PKR1 V-type ATPase assembly factor PKR1, Saccharomyces cerevisiae

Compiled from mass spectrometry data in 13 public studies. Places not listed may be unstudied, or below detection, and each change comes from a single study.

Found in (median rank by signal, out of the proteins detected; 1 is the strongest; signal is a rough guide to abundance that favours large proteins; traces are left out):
- cultured cells | rank 2400 of 3800 (12 studies, middle half 2200 to 2600)

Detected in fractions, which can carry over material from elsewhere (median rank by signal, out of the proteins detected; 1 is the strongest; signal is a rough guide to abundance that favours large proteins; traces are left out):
- cultured cells, ER membranes, Elo3 immunoisolation | rank 100 of 2100 (1 study)
- cultured cells, ER membranes, Rtn1 immunoisolation | rank 93 of 1600 (1 study)
- cultured cells, carbonate-washed membranes | rank 330 of 2900 (1 study)
- cultured cells, nucleus | rank 810 of 3300 (1 study)
- cultured cells, 6,000 g pellet | rank 1100 of 4000 (1 study)
- cultured cells, crude membranes | rank 1000 of 3500 (1 study)

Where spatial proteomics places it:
- endoplasmic reticulum | yeast cells

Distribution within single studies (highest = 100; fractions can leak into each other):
- fractions of cultured cells: ER membranes, Rtn1 immunoisolation 100, carbonate-washed membranes 21, crude membranes 7, whole 2
- fractions of cultured cells: 6,000 g pellet 100, 3,000 g pellet 96, 1,000 g pellet 61, 12,000 g pellet 47, down to 24,000 g pellet 11

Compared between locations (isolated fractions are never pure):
- Elo3-isolated ER membranes vs whole cell lysate, in Saccharomyces cerevisiae cells expressing Elo3 bait grown in SCD complete medium: 38x higher (n=3)
- Rtn1-isolated ER membranes vs whole cell lysate, in Saccharomyces cerevisiae cells expressing Rtn1 bait grown in SCD complete medium: 31x higher (n=3)